**Rattus norvegicus Paox – Polyamine oxidase**

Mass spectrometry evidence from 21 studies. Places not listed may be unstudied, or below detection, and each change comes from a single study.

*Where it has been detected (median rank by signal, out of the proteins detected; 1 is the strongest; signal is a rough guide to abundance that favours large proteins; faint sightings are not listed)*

trigeminal ganglion; #1700 of 4800 (1 study)
submandibular gland; #1900 of 4700 (1 study)
cultured neuronal cells; #2200 of 6300 (1 study)
NR8383 cells; #2600 of 6000 (1 study)
kidney; #2400 of 5100 (1 study)
cerebellar white matter; #2400 of 4900 (1 study)
liver; #2200 of 3800 (2 studies, 1800 to 2600)
hippocampus; #3400 of 8500 (2 studies, 2500 to 4300)
spinal cord; #3100 of 6700 (2 studies, 2800 to 3500)
frontal cortex; #3000 of 5800 (2 studies, 2700 to 3300)
testis; #3000 of 5600 (1 study)
spermatids; #2800 of 4200 (1 study)
spermatocytes; #3000 of 4300 (1 study)
INS-1E cells; #4900 of 10000 (1 study)
cerebellum molecular layer; #3500 of 5100 (1 study)
cardiomyocytes; #3700 of 5500 (1 study)
kidney tubules; #4000 of 5900 (1 study)
neurointermediate lobe of pituitary; #4600 of 7400 (2 studies, 3900 to 5200)

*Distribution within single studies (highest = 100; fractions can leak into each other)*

fractions of INS-1E cells: cytoplasm 100, whole 55, membranes 37, nucleus 8

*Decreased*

rat RCS chondrosarcoma cells; Torin1 vs untreated, Fam134a knockout: 1.7-fold (n=4)

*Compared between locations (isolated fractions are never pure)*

Rattus norvegicus INS-1E cells; membrane fraction vs total lysate: 1.6-fold lower (n=3)
Rattus norvegicus INS-1E cells; nucleus vs total lysate: 6.3-fold lower (n=3)
Rattus norvegicus; lung vs kidney: 4.2-fold lower (n=4)